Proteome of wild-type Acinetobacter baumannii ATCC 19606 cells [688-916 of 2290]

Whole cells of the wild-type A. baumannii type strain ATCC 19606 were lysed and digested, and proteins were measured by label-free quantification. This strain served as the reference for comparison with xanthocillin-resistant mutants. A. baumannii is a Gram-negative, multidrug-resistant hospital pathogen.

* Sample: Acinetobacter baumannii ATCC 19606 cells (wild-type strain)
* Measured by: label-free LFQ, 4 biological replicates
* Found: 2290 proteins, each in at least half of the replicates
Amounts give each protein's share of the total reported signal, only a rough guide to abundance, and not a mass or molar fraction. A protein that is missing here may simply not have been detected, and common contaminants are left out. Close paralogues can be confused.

rank,gene,protein name,amount (ppm)
688,HMPREF0010_00420,Uncharacterized protein,220
689,mltB,Lytic murein transglycosylase B,220
690,HMPREF0010_00362,"HAD hydrolase, family IA, variant 3",220
691,HMPREF0010_01682,"AP endonuclease, family 2",220
692,HMPREF0010_01991,Response regulator receiver domain protein,220
693,ftsA,Cell division protein FtsA,220
694,sdh,Serine 3-dehydrogenase,220
695,ntrC,DNA-binding transcriptional regulator NtrC,220
696,HMPREF0010_02834,"Intracellular protease, PfpI family",220
697,ribE,"Riboflavin synthase, alpha subunit",210
698,kdsB,3-deoxy-manno-octulosonate cytidylyltransferase,210
699,HMPREF0010_02454,ATPase_AAA_core domain-containing protein,210
700,bioD,ATP-dependent dethiobiotin synthetase BioD,210
701,nadC,Nicotinate-nucleotide diphosphorylase (Carboxylating),210
702,HMPREF0010_03656,Metallo-beta-lactamase domain protein,210
703,kdsD,Arabinose 5-phosphate isomerase,210
704,HMPREF0010_00888,"Glutathione S-transferase, N-terminal domain protein",210
705,HMPREF0010_02121,Uncharacterized protein,210
706,HMPREF0010_02096,Tim44 domain-containing protein,210
707,tgt,Queuine tRNA-ribosyltransferase,210
708,alr,Alanine racemase,210
709,ksgA,Ribosomal RNA small subunit methyltransferase A,210
710,lptB,"Lipopolysaccharide ABC transporter, ATP-binding protein LptB",210
711,HMPREF0010_01719,Rhodanese-like protein,210
712,HMPREF0010_01664,Long-chain-fatty-acid--CoA ligase,210
713,thiG,Thiazole synthase,200
714,cmk,Cytidylate kinase,200
715,hslO,33 kDa chaperonin,200
716,mfd,Transcription-repair-coupling factor,200
717,HMPREF0010_02246,Stearoyl-CoA 9-desaturase,200
718,HMPREF0010_03251,Rhs element Vgr protein,200
719,betB,NAD/NADP-dependent betaine aldehyde dehydrogenase,200
720,HMPREF0010_00518,Uncharacterized protein,200
721,astA,Arginine N-succinyltransferase,200
722,HMPREF0010_03719,Uncharacterized protein,200
723,HMPREF0010_01785,"Transporter, MotA/TolQ/ExbB proton channel family protein",200
724,ohrB,Organic hydroperoxide resistance protein OhrB,200
725,soj,Sporulation initiation inhibitor protein Soj,200
726,HMPREF0010_02777,DUF934 domain-containing protein,200
727,murF,UDP-N-acetylmuramoyl-tripeptide--D-alanyl-D-alanine ligase,200
728,HMPREF0010_03171,TonB-dependent copper receptor,200
729,nagZ,Beta-hexosaminidase,200
730,HMPREF0010_01419,Uncharacterized protein,200
731,HMPREF0010_03001,"Type III restriction enzyme, res subunit",190
732,HMPREF0010_00806,ParB-like protein,190
733,dld,Quinone-dependent D-lactate dehydrogenase,190
734,HMPREF0010_02719,Spore protein YkvP/CgeB glycosyl transferase-like domain-containing protein,190
735,astE,Succinylglutamate desuccinylase,190
736,HMPREF0010_01272,Conserved TM helix,190
737,gspD,General secretion pathway protein D,190
738,HMPREF0010_01268,LysR substrate binding domain protein,190
739,HMPREF0010_00769,Peptidase family M3,180
740,HMPREF0010_00408,"Kinase, PfkB family",180
741,parE,DNA topoisomerase 4 subunit B,180
742,hscA,Chaperone protein HscA homolog,180
743,HMPREF0010_00810,Phosphotransferase enzyme family,180
744,HMPREF0010_01990,Serine-type D-Ala-D-Ala carboxypeptidase,180
745,HMPREF0010_00911,Putative aminotransferase AlaT,180
746,HMPREF0010_01725,TPR_21 domain-containing protein,180
747,HMPREF0010_02947,Putative 2-polyprenyl-6-methoxyphenol 4-hydroxylase,180
748,proB,Glutamate 5-kinase,180
749,HMPREF0010_01666,"Phosphocarrier, HPr family",180
750,HMPREF0010_00966,"Glutathione S-transferase, C-terminal domain protein",180
751,nudC,NAD(+) diphosphatase,180
752,HMPREF0010_01113,"Type VI secretion-associated protein, ImpA family",180
753,uvrB,UvrABC system protein B,180
754,HMPREF0010_03446,Uncharacterized protein,180
755,rsfS,Ribosomal silencing factor RsfS,180
756,HMPREF0010_01324,"HAD hydrolase, family IA, variant 1",180
757,coaBC,Coenzyme A biosynthesis bifunctional protein CoaBC,180
758,secF,Protein-export membrane protein SecF,170
759,dxs,1-deoxy-D-xylulose-5-phosphate synthase,170
760,HMPREF0010_00737,ABC1 family protein,170
761,HMPREF0010_01064,AB hydrolase-1 domain-containing protein,170
762,HMPREF0010_00798,"Hydrolase, TatD family",170
763,nuoH,NADH-quinone oxidoreductase subunit H,170
764,HMPREF0010_03123,Zinc ribbon domain-containing protein,170
765,trpC,Indole-3-glycerol phosphate synthase,170
766,HMPREF0010_02803,Uncharacterized protein,170
767,HMPREF0010_03014,Putative bacterial lipoprotein (DUF799),170
768,dnaA,Chromosomal replication initiator protein DnaA,170
769,HMPREF0010_02212,TPR_REGION domain-containing protein,170
770,HMPREF0010_03509,TonB-dependent siderophore receptor,170
771,dnaE,DNA polymerase III subunit alpha,170
772,HMPREF0010_01601,Uncharacterized protein,170
773,rng,Ribonuclease G,170
774,xth,Exodeoxyribonuclease III,170
775,HMPREF0010_00386,Uncharacterized protein,170
776,HMPREF0010_01865,CBS domain protein,170
777,folP,Dihydropteroate synthase,170
778,tpiA,Triosephosphate isomerase,170
779,bfr,Bacterioferritin,170
780,HMPREF0010_00296,"Alcohol dehydrogenase, iron-dependent",170
781,HMPREF0010_01854,S-(Hydroxymethyl)glutathione synthase,170
782,HMPREF0010_00289,MaoC-like protein,170
783,cysH,"Putative 5-adenylylsulfate reductase, thioredoxin-independent",170
784,trpE,Anthranilate synthase component 1,170
785,minC,Probable septum site-determining protein MinC,170
786,HMPREF0010_00492,Uncharacterized protein,170
787,HMPREF0010_01116,OmpA family protein,170
788,msbA,Lipid A export ATP-binding/permease protein MsbA,170
789,HMPREF0010_02523,Pyridine nucleotide-disulfide oxidoreductase,170
790,rep,ATP-dependent DNA helicase Rep,170
791,HMPREF0010_00980,"Acetyltransferase, GNAT family",170
792,HMPREF0010_02326,Aminopeptidase,160
793,cstA,Carbon starvation protein A,160
794,HMPREF0010_03490,"Transcriptional regulator, Spx/MgsR family",160
795,HMPREF0010_03148,OsmC-like protein,160
796,HMPREF0010_00561,ATPase family associated with various cellular activities (AAA),160
797,ftsI,"Peptidoglycan D,D-transpeptidase FtsI",160
798,HMPREF0010_00333,Putative UDP-glucose 4-epimerase,160
799,gpsA,Glycerol-3-phosphate dehydrogenase,160
800,hcaR,Hca operon transcriptional activator,160
801,HMPREF0010_02533,Putative endoribonuclease L-PSP,160
802,HMPREF0010_00152,Methionine import ATP-binding protein MetN,160
803,HMPREF0010_00223,"Addiction module antitoxin, RelB/DinJ family",160
804,rbfA,Ribosome-binding factor A,160
805,HMPREF0010_02658,Uncharacterized protein,160
806,HMPREF0010_01068,AAA domain-containing protein,160
807,hscB,Co-chaperone protein HscB homolog,160
808,HMPREF0010_00176,RDD family protein,160
809,hisE,Histidine biosynthesis bifunctional protein HisIE,160
810,HMPREF0010_02488,"Oxidoreductase, short chain dehydrogenase/reductase family protein",160
811,HMPREF0010_01283,Iron-sulfur cluster carrier protein,160
812,HMPREF0010_02741,Response regulator receiver domain protein,160
813,add,Adenine deaminase,150
814,HMPREF0010_00108,"Transcriptional regulator, TetR family",150
815,psd,Phosphatidylserine decarboxylase proenzyme,150
816,dapF,Diaminopimelate epimerase,150
817,HMPREF0010_03013,TPR_REGION domain-containing protein,150
818,HMPREF0010_01987,Thiol:disulfide interchange protein,150
819,prpF,Putative AcnD-accessory protein PrpF,150
820,lpxD,UDP-3-O-acylglucosamine N-acyltransferase,150
821,trpD,Anthranilate phosphoribosyltransferase,150
822,map,Methionine aminopeptidase,150
823,HMPREF0010_02160,"Antioxidant, AhpC/TSA family",150
824,cydB,"Cytochrome d ubiquinol oxidase, subunit II",150
825,HMPREF0010_03000,Type I restriction modification DNA specificity domain protein,150
826,dnaB,Replicative DNA helicase,150
827,gshA,Glutamate--cysteine ligase,150
828,orn,Oligoribonuclease,150
829,HMPREF0010_03693,"ABC transporter, ATP-binding protein",150
830,trmU,tRNA-specific 2-thiouridylase MnmA,150
831,HMPREF0010_02919,Putative neutral zinc metallopeptidase,150
832,HMPREF0010_02521,Uncharacterized protein,150
833,hrpA,ATP-dependent helicase HrpA,150
834,tsaD,tRNA N6-adenosine threonylcarbamoyltransferase,150
835,HMPREF0010_03754,Sel1 repeat protein,150
836,HMPREF0010_03409,Recombination factor protein RarA,150
837,HMPREF0010_01385,Hemerythrin HHE cation binding domain protein,150
838,lolD,Lipoprotein-releasing system ATP-binding protein LolD,150
839,ligA,DNA ligase,150
840,HMPREF0010_00697,Histidine triad domain protein,140
841,HMPREF0010_02943,Uncharacterized protein,140
842,dapE,Succinyl-diaminopimelate desuccinylase,140
843,HMPREF0010_02889,DUF3298 domain-containing protein,140
844,murB,UDP-N-acetylenolpyruvoylglucosamine reductase,140
845,ruvB,Holliday junction ATP-dependent DNA helicase RuvB,140
846,HMPREF0010_03276,Bacterial sugar transferase,140
847,HMPREF0010_02902,Acidic transcription factor A,140
848,dhaT,"1,3-propanediol dehydrogenase",140
849,glnQ,"Glutamine ABC transporter, ATP-binding protein GlnQ",140
850,HMPREF0010_03101,Uncharacterized protein,140
851,thyA,Thymidylate synthase,140
852,HMPREF0010_02000,Uncharacterized protein,140
853,HMPREF0010_01240,Uncharacterized protein,140
854,nadB,L-aspartate oxidase,140
855,iscU,Iron-sulfur cluster assembly scaffold protein IscU,140
856,trmA,tRNA/tmRNA (uracil-C(5))-methyltransferase,140
857,HMPREF0010_01638,DUF432 domain-containing protein,140
858,hisF,Imidazole glycerol phosphate synthase subunit HisF,140
859,HMPREF0010_01315,Sua5/YciO/YrdC/YwlC family protein,140
860,pilF,Type IV pilus biogenesis/stability protein PilW,140
861,HMPREF0010_01970,Probable Fe(2+)-trafficking protein,140
862,HMPREF0010_03021,SnoaL-like polyketide cyclase,140
863,fpr,Ferredoxin--NADP(+) reductase,140
864,thrH,Phosphoserine phosphatase/homoserine phosphotransferase bifunctional protein,130
865,iscX,FeS assembly protein IscX,130
866,HMPREF0010_00599,Fimbrial usher protein,130
867,HMPREF0010_01187,BolA-like protein,130
868,gatC,Aspartyl/glutamyl-tRNA(Asn/Gln) amidotransferase subunit C,130
869,HMPREF0010_01888,Uncharacterized protein,130
870,HMPREF0010_00086,DUF815 domain-containing protein,130
871,HMPREF0010_01665,Uncharacterized protein,130
872,mnmE,tRNA modification GTPase MnmE,130
873,queA,S-adenosylmethionine:tRNA ribosyltransferase-isomerase,130
874,HMPREF0010_02385,DNA-binding helix-turn-helix protein,130
875,HMPREF0010_03711,DUF2147 domain-containing protein,130
876,HMPREF0010_00144,L-sorbosone dehydrogenase,130
877,HMPREF0010_01889,ABC1 family protein,130
878,ung,Uracil-DNA glycosylase,130
879,surE,5-nucleotidase SurE,130
880,HMPREF0010_02236,Adenylate cyclase,130
881,dut,Deoxyuridine 5-triphosphate nucleotidohydrolase,130
882,HMPREF0010_01814,Asparaginase domain-containing protein,130
883,HMPREF0010_03520,"Oxidoreductase, FAD/FMN-binding protein",130
884,dxr,1-deoxy-D-xylulose 5-phosphate reductoisomerase,130
885,HMPREF0010_01178,O-methyltransferase,130
886,sppA,"Signal peptide peptidase SppA, 36K type",130
887,HMPREF0010_02213,UDP-N-acetylglucosamine 2-epimerase,130
888,ysxC,Probable GTP-binding protein EngB,130
889,HMPREF0010_03745,Uncharacterized protein,130
890,HMPREF0010_00262,TonB-dependent siderophore receptor,130
891,glnD,Bifunctional uridylyltransferase/uridylyl-removing enzyme,130
892,HMPREF0010_00873,site-specific DNA-methyltransferase (adenine-specific),130
893,HMPREF0010_02090,Oxidoreductase alpha (Molybdopterin) subunit,120
894,HMPREF0010_01928,"Beta-hydroxylase, aspartyl/asparaginyl family",120
895,HMPREF0010_02797,Sel1 repeat protein,120
896,HMPREF0010_02210,"Oxidoreductase, 2-nitropropane dioxygenase family protein",120
897,dnaX,DNA polymerase III subunit gamma/tau,120
898,HMPREF0010_00411,Phospholipase A1,120
899,murE,"UDP-N-acetylmuramoyl-L-alanyl-D-glutamate--2,6-diaminopimelate ligase",120
900,rlmJ,Ribosomal RNA large subunit methyltransferase J,120
901,HMPREF0010_01072,Uncharacterized protein,120
902,pdxJ,Pyridoxine 5-phosphate synthase,120
903,HMPREF0010_01457,Homocysteine S-methyltransferase,120
904,gdhA,Glutamate dehydrogenase,120
905,betA,Oxygen-dependent choline dehydrogenase,120
906,agcS,Amino acid carrier protein,120
907,sspB,Stringent starvation protein B,120
908,HMPREF0010_02862,"Phospholipase, patatin family",120
909,kdsC,3-deoxy-D-manno-octulosonate 8-phosphate phosphatase KdsC,120
910,HMPREF0010_02757,Sporulation and cell division repeat protein,120
911,secY,Protein translocase subunit SecY,120
912,aroK,Shikimate kinase,120
913,HMPREF0010_02232,"Phenazine biosynthesis protein, PhzF family",120
914,rraA,4-hydroxy-4-methyl-2-oxoglutarate aldolase,120
915,HMPREF0010_00500,DJ-1/PfpI family protein,120
916,HMPREF0010_01661,"Glutathione S-transferase, N-terminal domain protein",120